# Zea mays SUS1, Sucrose synthase 2

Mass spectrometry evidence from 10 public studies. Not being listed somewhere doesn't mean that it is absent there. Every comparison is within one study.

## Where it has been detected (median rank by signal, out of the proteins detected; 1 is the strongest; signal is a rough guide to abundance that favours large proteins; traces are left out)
• root  rank 16 of 1600 (4 studies, 7 to 23)
• root (Zea mays with Herbaspirillum seropedicae)  rank 14 of 1000 (1 study)
• leaf  rank 22 of 1500 (1 study)
• embryo  rank 55 of 1700 (1 study)
• callus  rank 130 of 1400 (1 study)

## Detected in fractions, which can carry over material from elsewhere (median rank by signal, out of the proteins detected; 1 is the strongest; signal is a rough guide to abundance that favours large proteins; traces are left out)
• root apoplast, apoplastic fluid  rank 26 of 1200 (1 study)
• leaf, depleted of abundant proteins  rank 57 of 2100 (1 study)
• root, soluble fraction  rank 140 of 1100 (1 study)

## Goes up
• callus induced in culture from mature zygotic embryos of maize Tuxpeño VS-535 vs mature zygotic embryos of maize Tuxpeño VS-535; callus induced from mature embryo (one month) vs mature embryo: 2.4× (n=3)

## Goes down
• callus induced in culture from immature zygotic embryos of maize Tuxpeño VS-535 vs immature zygotic embryos of maize Tuxpeño VS-535; callus induced from immature embryo (one month) vs immature embryo: 1.6× (n=3)
• mature zygotic embryos of maize Tuxpeño VS-535 vs immature zygotic embryos of maize Tuxpeño VS-535; mature embryo vs immature embryo: 3.5× (n=3)
• RuBisCO-depleted leaf extracts of maize inbred B73; drought (10 days) vs well-watered, in inbred B73: 3.2× (n=3)
• roots of greenhouse-grown maize plants inoculated with Andropogon virginicus soil rhizobiota; drought (40% field capacity) vs ambient moisture (80% field capacity), both with autoclaved inoculum: 1.8× (n=3)
• roots of popcorn inbred line P2 (high nitrogen use efficiency) at V6 stage; low nitrogen (10% N) vs high nitrogen (100% N): 2.1× (n=3)
• roots of popcorn inbred line L80 (low nitrogen use efficiency) at V6 stage; low nitrogen (10% N) vs high nitrogen (100% N): 2.5× (n=3)